== SFSWAP (Splicing factor SWAP), Chlorocebus sabaeus [A0A0D9S5K6] ==

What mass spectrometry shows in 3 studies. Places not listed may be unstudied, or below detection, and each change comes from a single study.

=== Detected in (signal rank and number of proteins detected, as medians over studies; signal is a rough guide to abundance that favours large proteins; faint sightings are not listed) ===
- Vero E6 cells (Chlorocebus sabaeus with Severe acute respiratory syndrome coronavirus 2) — no. 3000 of 5200 (2 studies, 2300 to 3600)
- COS-7 cells — no. 3700 of 7900 (1 study)
- Vero E6 cells — no. 3200 of 5100 (2 studies, 2500 to 3900)